# Trypanosoma cruzi dihydrolipoyllysine-residue succinyltransferase (Tc00.1047053506025.60)

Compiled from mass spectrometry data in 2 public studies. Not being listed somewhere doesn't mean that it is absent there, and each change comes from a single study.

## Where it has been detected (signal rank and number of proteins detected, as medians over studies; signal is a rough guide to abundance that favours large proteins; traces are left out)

* cultured cells  rank 360 of 1900 (1 study)
* cultured cells  rank 400 of 1900 (1 study)
* trypomastigotes  rank 1600 of 3400 (1 study)
* amastigotes  rank 2800 of 4700 (1 study)
* epimastigotes  rank 4000 of 7500 (1 study)